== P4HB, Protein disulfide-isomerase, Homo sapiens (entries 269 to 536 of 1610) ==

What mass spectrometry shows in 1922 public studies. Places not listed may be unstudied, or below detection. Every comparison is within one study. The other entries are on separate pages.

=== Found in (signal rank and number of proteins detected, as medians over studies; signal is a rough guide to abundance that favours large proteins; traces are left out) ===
hepatocyte spheroids; no. 40 of 3200 (3 studies, 29 to 42)
AML cells; no. 54 of 5800 (4 studies, 39 to 360)
UPMM2 cells; no. 39 of 3000 (1 study)
brain endothelial cells; no. 66 of 8500 (1 study)
colon cancer cells; no. 56 of 6100 (1 study)
pancreatic β-like cell spheroids; no. 35 of 2400 (1 study)
internal thoracic artery endothelial cells; no. 40 of 3000 (1 study)
A549-hACE2 cells; no. 60 of 6700 (1 study)
A549 cells (Homo sapiens with Simian adenovirus Y25 with Severe acute respiratory syndrome coronavirus 2); no. 59 of 6400 (1 study)
NUGC cells; no. 35 of 2200 (1 study)
HMy2.C1R cells; no. 65 of 7700 (1 study)
peripheral blood AML blasts; no. 55 of 5500 (1 study)
pleura; no. 56 of 5500 (1 study)
JSQ-3 cells; no. 43 of 3300 (1 study)
A549-hACE2 cells (Homo sapiens with Severe acute respiratory syndrome coronavirus 2); no. 62 of 6700 (1 study)
pancreatic tumor; no. 54 of 5100 (4 studies, 44 to 67)
QH cells; no. 45 of 3500 (1 study)
Ishikawa cells; no. 56 of 5400 (2 studies, 21 to 90)
NCI-H929 cells; no. 70 of 8500 (1 study)
pelvis; no. 56 of 5400 (1 study)
nasal epithelium ALI culture; no. 50 of 4300 (1 study)
MCF7 cells; no. 49 of 4100 (38 studies, middle half 32 to 70)
A549 cells (Homo sapiens with Influenza A virus); no. 66 of 7100 (4 studies, 26 to 110)
Huh7 cells (Homo sapiens with Poliovirus); no. 33 of 1800 (1 study)
HGEK-16 gingival keratinocytes (Homo sapiens with Aggregatibacter actinomycetemcomitans); no. 45 of 3300 (1 study)
TIG-3 cells; no. 64 of 6700 (1 study)
H226 cells; no. 44 of 3100 (1 study)
podocytes; no. 40 of 2700 (2 studies, 18 to 63)
peripheral blood leukemia cells; no. 59 of 5600 (3 studies, 51 to 92)
Ewing sarcoma xenograft tumors (Homo sapiens with Mus musculus); no. 59 of 5600 (1 study)
OV81.2 cells; no. 67 of 7200 (1 study)
U2OS cells; no. 55 of 4800 (20 studies, middle half 30 to 97)
iPSC-derived myoblasts; no. 60 of 5700 (1 study)
brown adipocytes; no. 44 of 3100 (1 study)
H441 cells; no. 70 of 7600 (3 studies, 47 to 77)
JJN-3 cells; no. 74 of 8400 (1 study)
prostate cancer organoids; no. 68 of 7100 (1 study)
HepaRG cells; no. 38 of 2200 (3 studies, 15 to 47)
iPSC-derived cardiac cells; no. 67 of 6800 (1 study)
KM12C cells; no. 67 of 6800 (1 study)
ovarian tumor; no. 70 of 7300 (3 studies, 65 to 77)
jejunal mucosa; no. 66 of 6400 (1 study)
SW480 and SW620 cells; no. 50 of 3700 (1 study)
SUM159PT cells; no. 62 of 5600 (6 studies, 38 to 220)
LS1034 cells; no. 74 of 7900 (1 study)
stem cell-derived cardiomyocyte aggregates; no. 53 of 4000 (1 study)
HUVEC-CS cells; no. 65 of 5900 (1 study)
A431 cells; no. 66 of 6200 (4 studies, 34 to 120)
pluripotent stem cells; no. 64 of 5600 (1 study)
LP-1 cells; no. 77 of 8100 (1 study)
RC-K8 cells; no. 76 of 7800 (1 study)
placental villi; no. 49 of 3200 (1 study)
fibroblasts (Homo sapiens with Murine respirovirus); no. 74 of 7300 (1 study)
A549 cells (Homo sapiens with Human adenovirus C serotype 5); no. 65 of 5600 (1 study)
C-28/I2 cells; no. 54 of 3800 (1 study)
MDA-MB-415 cells; no. 56 of 4000 (1 study)
oocytes; no. 39 of 1900 (1 study)
KG-1a cells; no. 69 of 6000 (1 study)
U-87 MG cells; no. 64 of 5200 (4 studies, 52 to 110)
HPNE cells; no. 46 of 2600 (2 studies, 41 to 51)
iPSC-derived macrophages; no. 60 of 4500 (4 studies, 40 to 120)
lung tumor; no. 62 of 4700 (5 studies, 34 to 84)
HPAF-II cells; no. 47 of 2700 (3 studies, 46 to 48)
A549 cells; no. 71 of 6200 (33 studies, middle half 47 to 97)
patient-derived tumoroids; no. 74 of 6600 (1 study)
Flp-In T-REx 293 cells; no. 83 of 8300 (1 study)
MOLM-13 cells; no. 64 of 4800 (4 studies, 18 to 480)
CFPAC-1 cells; no. 43 of 2200 (2 studies, 31 to 55)
skin-derived mast cells; no. 59 of 4100 (1 study)
aortic smooth muscle cells; no. 67 of 5300 (1 study)
nasal mucosa; no. 46 of 2400 (2 studies, 44 to 47)
NB1 cells; no. 85 of 8300 (2 studies, 29 to 140)
DKFZ-BT40 cells; no. 70 of 5600 (1 study)
pelvis bone marrow; no. 69 of 5500 (1 study)
KBM-7 cells; no. 81 of 7500 (1 study)
CD34+ hematopoietic stem/progenitor cells; no. 78 of 7000 (1 study)
Huh7 cells (Homo sapiens with Dengue virus); no. 40 of 1800 (1 study)
Caco-2 cells; no. 63 of 4500 (7 studies, 19 to 370)
HGEK-16 gingival keratinocytes (Homo sapiens with Aggregatibacter aphrophilus); no. 54 of 3300 (1 study)
stem cell-derived cerebral organoids; no. 70 of 5600 (1 study)
iPSC-derived podocytes; no. 55 of 3400 (1 study)
naive pluripotent stem cells; no. 62 of 4300 (1 study)
HaCaT cells (Homo sapiens with Human alphaherpesvirus 1); no. 72 of 5800 (1 study)
bronchial epithelial cells; no. 58 of 3700 (3 studies, 39 to 73)
medulla-derived Silk-Ovarioids; no. 23 of 580 (1 study)
CuFi-5 cells; no. 58 of 3700 (1 study)
Caki-1 cells; no. 45 of 2200 (3 studies, 36 to 50)
myospheres; no. 48 of 2500 (1 study)
LX-2 cells; no. 83 of 7300 (2 studies, 72 to 94)
HCC1937 cells; no. 62 of 4100 (1 study)
SK-BR-3 cells; no. 73 of 5600 (3 studies, 26 to 110)
umbilical vein endothelial cells; no. 63 of 4100 (6 studies, 35 to 160)
alveolar type 2 epithelial cells; no. 50 of 2600 (1 study)
BT-20 cells; no. 77 of 6000 (2 studies, 30 to 120)
placental villi (Homo sapiens with Zika virus); no. 57 of 3200 (1 study)
EBC-1 cells; no. 71 of 5000 (2 studies, 7 to 140)
hTERT RPE-1 cells; no. 85 of 7100 (3 studies, 55 to 120)
adipocytes; no. 62 of 3700 (2 studies, 53 to 70)
acute myeloid leukemia cells; no. 66 of 4300 (1 study)
H1944 cells; no. 52 of 2700 (1 study)
2102Ep cells; no. 57 of 3200 (1 study)
HCT-15 cells; no. 78 of 5900 (2 studies, 27 to 130)
IMR-90 cells; no. 88 of 7500 (1 study)
A549 cells (Homo sapiens with Severe acute respiratory syndrome coronavirus 2); no. 65 of 4100 (4 studies, 50 to 80)
TEX cells; no. 84 of 6800 (1 study)
LM2 cells; no. 88 of 7400 (1 study)
ECRF24 cells; no. 59 of 3300 (1 study)
mature monocyte-derived dendritic cells (Homo sapiens with human herpesvirus 1); no. 63 of 3800 (1 study)
monocytes; no. 56 of 2900 (4 studies, 19 to 76)
SCC-25 cells; no. 59 of 3300 (1 study)
cortex-derived Silk-Ovarioids; no. 25 of 580 (1 study)
small intestine epithelium; no. 31 of 890 (1 study)
retinal pigment epithelium; no. 88 of 7100 (1 study)
SK-OV-3 cells; no. 61 of 3400 (6 studies, 33 to 270)
A549-ACE2 cells (Homo sapiens with Severe acute respiratory syndrome coronavirus 2); no. 79 of 5700 (3 studies, 25 to 100)
ileal surface epithelium; no. 34 of 1100 (1 study)
hESC-derived organoids; no. 89 of 7200 (1 study)
NALM-6 cells; no. 95 of 8100 (1 study)
synovial membrane; no. 88 of 7000 (1 study)
mature monocyte-derived dendritic cells; no. 65 of 3800 (1 study)
dermal microvascular endothelial cells; no. 86 of 6700 (2 studies, 60 to 110)
HGEK-16 gingival keratinocytes (Homo sapiens with Aggregatibacter aphrophilus with Aggregatibacter actinomycetemcomitans); no. 61 of 3300 (1 study)
SW620 cells; no. 76 of 5000 (6 studies, 60 to 170)
organotypic epidermis; no. 88 of 6700 (1 study)
pancreatic cancer cell lines; no. 64 of 3500 (1 study)
92-1 cells; no. 59 of 2900 (1 study)
OECM-1 cells; no. 89 of 6700 (1 study)
skeletal muscle myotubes; no. 64 of 3400 (2 studies, 51 to 77)
HT-29 cells; no. 93 of 7100 (6 studies, 26 to 580)
WPMY-1 cells; no. 61 of 3100 (1 study)
macrophages; no. 66 of 3600 (2 studies, 64 to 69)
endothelial cells; no. 57 of 2700 (2 studies, 48 to 66)
embryoid bodies; no. 94 of 7200 (1 study)
monocyte-derived dendritic cells; no. 51 of 2100 (1 study)
MD55A3 cells; no. 97 of 7700 (1 study)
KG-1 cells; no. 86 of 6000 (1 study)
CHLA-266 cells; no. 58 of 2700 (1 study)
trophoblast stem cells; no. 80 of 5200 (2 studies, 50 to 110)
spleen; no. 63 of 3200 (1 study)
AML blasts; no. 84 of 5800 (2 studies, 73 to 96)
urothelial tumor cells; no. 68 of 3700 (1 study)
urothelial tumoroids; no. 69 of 3800 (1 study)
neutrophils; no. 60 of 2900 (5 studies, 21 to 82)
MelJuSo cells; no. 80 of 5000 (2 studies, 78 to 81)
CD4+ CAR-T cells; no. 80 of 5100 (1 study)
SeAx cells; no. 66 of 3500 (1 study)
MDA-MB-468 cells; no. 84 of 5600 (5 studies, 55 to 200)
CD34+ bone marrow cells; no. 72 of 4100 (1 study)
HFE cells; no. 46 of 1700 (1 study)
neuroepithelial stem cells; no. 64 of 3200 (1 study)
Expi293F cells; no. 66 of 3400 (1 study)
A549-ACE2 cells; no. 86 of 5700 (3 studies, 22 to 100)
RPTEC/TERT1 cells; no. 66 of 3300 (2 studies, 63 to 69)
SW480 cells; no. 92 of 6500 (9 studies, middle half 87 to 140)
neural progenitor cells; no. 87 of 5700 (5 studies, 15 to 310)
DLD-1 cells; no. 71 of 3800 (9 studies, middle half 42 to 88)
liver perfusate; no. 15 of 170 (1 study)
leukemic stem/progenitor cells; no. 100 of 7800 (1 study)
EA.hy926 cells; no. 100 of 7900 (2 studies, 65 to 140)
cerebral organoids; no. 85 of 5400 (9 studies, middle half 52 to 94)
NCI-H1650 cells; no. 67 of 3300 (1 study)
GSC456 glioblastoma stem cells; no. 97 of 7000 (1 study)
Capan-2 cells; no. 57 of 2400 (3 studies, 53 to 62)
ACHN cells; no. 68 of 3400 (1 study)
LPS141 cells; no. 95 of 6600 (1 study)
AC16 cells; no. 94 of 6500 (2 studies, 87 to 100)
monocyte-derived mature dendritic cells (Homo sapiens with Human alphaherpesvirus 1); no. 73 of 3900 (1 study)
HGEK-16 gingival keratinocytes; no. 65 of 3100 (1 study)
LS174T cells; no. 80 of 4700 (2 studies, 43 to 120)
astrocytes; no. 74 of 4000 (3 studies, 12 to 74)
adipose tissue mast cells; no. 64 of 3000 (1 study)
mature monocyte-derived dendritic cells (Homo sapiens with human herpesvirus 2); no. 73 of 3800 (1 study)
HFF cells infected with parasites (Toxoplasma gondii with Homo sapiens); no. 75 of 4000 (1 study)
limbal epithelial stem cells; no. 76 of 4100 (1 study)
PANC-1 and stellate cell co-culture; no. 56 of 2200 (1 study)
CD4+CCR6+ T cells; no. 85 of 5000 (1 study)
RPE1 cells; no. 66 of 3000 (6 studies, 32 to 150)
MKN45 cells; no. 60 of 2400 (1 study)
KGN cells; no. 78 of 4100 (3 studies, 21 to 80)
OMM2.5 cells; no. 71 of 3400 (1 study)
UPMD2 cells; no. 69 of 3200 (1 study)
293T cells; no. 90 of 5400 (2 studies, 47 to 130)
liver metastasis; no. 100 of 7000 (1 study)
pheochromocytoma cells; no. 74 of 3600 (1 study)
OCI-Ly1 cells; no. 110 of 7900 (1 study)
monocyte-derived mature dendritic cells (Homo sapiens with Human alphaherpesvirus 2); no. 77 of 3900 (1 study)
endothelial colony forming cells; no. 110 of 8300 (1 study)
brainstem organoids; no. 68 of 3000 (1 study)
A375 cells; no. 93 of 5600 (16 studies, middle half 75 to 170)
T24 cells; no. 82 of 4400 (4 studies, 34 to 370)
OPM-2 cells; no. 110 of 8100 (1 study)
A549-ACE2 cells (Homo sapiens with Severe acute respiratory syndrome-related coronavirus); no. 94 of 5700 (1 study)
olfactory neuroepithelial cells; no. 68 of 2900 (1 study)
esophageal epithelium; no. 63 of 2500 (1 study)
MDA-MB-231 cells; no. 82 of 4100 (40 studies, middle half 47 to 110)
Flp-In 293 cells; no. 110 of 7700 (1 study)
Mast97 cells; no. 120 of 8700 (1 study)
lung adenocarcinoma cells; no. 96 of 5600 (3 studies, 16 to 160)
BT12 cells; no. 62 of 2400 (1 study)
HBEC3-KT cells; no. 87 of 4600 (1 study)
RD cells; no. 110 of 7700 (2 studies, 58 to 170)
AGS cells; no. 93 of 5300 (3 studies, 86 to 140)
monocyte-derived mature dendritic cells; no. 80 of 3900 (1 study)
Huh7 cells (Homo sapiens with Zika virus); no. 55 of 1800 (1 study)
H1975 cells; no. 71 of 3000 (1 study)
cortical organoids; no. 90 of 4800 (5 studies, 73 to 200)
bone marrow; no. 80 of 3800 (2 studies, 53 to 110)
triple-negative breast cancer cells; no. 62 of 2300 (1 study)
pancreatic ductal adenocarcinoma xenograft (Homo sapiens with Mus musculus); no. 69 of 2800 (1 study)
blood neutrophils; no. 77 of 3500 (10 studies, middle half 65 to 91)
neuroblastoma cells; no. 52 of 1600 (3 studies, 6 to 440)
temporal artery; no. 85 of 4200 (1 study)
skin mast cells; no. 71 of 2900 (1 study)
menstrual blood-derived mesenchymal stem cells; no. 47 of 1300 (1 study)
BT-474 cells; no. 100 of 5800 (4 studies, 38 to 160)
MEG-01 cells; no. 110 of 7300 (2 studies)
colon mucosa; no. 81 of 3700 (4 studies, 55 to 150)
Panc 10.05 cells; no. 98 of 5500 (1 study)
LM3 cells; no. 97 of 5300 (1 study)
MKN cells; no. 63 of 2200 (1 study)
MAST109 cells; no. 120 of 8700 (1 study)
HCC827 cells; no. 90 of 4500 (2 studies, 18 to 160)
prostate tumor xenograft; no. 52 of 1500 (1 study)
H4 neuroglioma cells; no. 79 of 3500 (1 study)
KM12L4a cells; no. 100 of 5600 (1 study)
honeycomb cyst airway; no. 80 of 3500 (1 study)
SCC13 cells; no. 89 of 4400 (1 study)
BxPC-3 cells; no. 72 of 2800 (4 studies, 35 to 140)
D283 Med cells; no. 130 of 9600 (1 study)
NCI-H2030 cells; no. 100 of 5600 (2 studies, 68 to 140)
breast tumor; no. 77 of 3200 (9 studies, middle half 72 to 110)
duodenum; no. 50 of 1300 (2 studies, 46 to 53)
terminal ileum; no. 53 of 1500 (1 study)
22Rv1 cells; no. 97 of 5100 (9 studies, middle half 52 to 220)
MOLT-4 cells; no. 100 of 5600 (2 studies, 67 to 140)
keratinocytes; no. 88 of 4100 (6 studies, 50 to 100)
KM12SM cells; no. 110 of 6700 (1 study)
PeTa cells; no. 83 of 3700 (1 study)
MCF7-TR cells; no. 49 of 1300 (1 study)
SiHa cells (Homo sapiens with Human papillomavirus type 16); no. 86 of 3900 (1 study)
gingival fibroblasts (Homo sapiens with Human alphaherpesvirus 1); no. 99 of 5200 (1 study)
low-grade serous ovarian cancer cells; no. 80 of 3400 (1 study)
iPSC-derived skeletal muscle cells; no. 47 of 1200 (1 study)
craniopharyngioma; no. 83 of 3600 (1 study)
2-cell embryo; no. 110 of 6100 (1 study)
colorectal tumor; no. 88 of 4000 (5 studies, 41 to 150)
A549 cells (Homo sapiens with Influenza B virus); no. 100 of 5300 (1 study)
HFF-1 cells; no. 96 of 4700 (4 studies, 21 to 220)
HPDE cells; no. 71 of 2500 (1 study)
bone marrow mesenchymal progenitor cells; no. 83 of 3500 (1 study)
distal colon; no. 56 of 1600 (1 study)
epidermal keratinocytes; no. 77 of 2900 (3 studies, 28 to 240)
BT40 cells; no. 97 of 4600 (1 study)
PL45 cells; no. 71 of 2500 (1 study)
PSN1 cells; no. 140 of 8900 (1 study)
BEAS-2B cells; no. 72 of 2500 (3 studies, 43 to 100)
HCA2 fibroblasts; no. 64 of 2000 (1 study)
head and neck squamous cell carcinoma tumor; no. 140 of 9200 (1 study)
occipital artery; no. 94 of 4200 (1 study)
HFE145 cells; no. 72 of 2400 (1 study)
visceral adipose tissue; no. 70 of 2300 (3 studies, 67 to 110)
adrenal gland; no. 120 of 6300 (3 studies, 67 to 160)
peripheral blood leukocytes; no. 94 of 4100 (1 study)
NCI-H1568 cells; no. 120 of 7200 (1 study)
bone marrow-derived mesenchymal stromal cells; no. 38 of 650 (1 study)
hCMEC/D3 cells; no. 110 of 5500 (2 studies, 63 to 160)
MNT-1 cells; no. 110 of 5800 (2 studies, 72 to 160)
midbrain organoids; no. 99 of 4400 (2 studies, 54 to 140)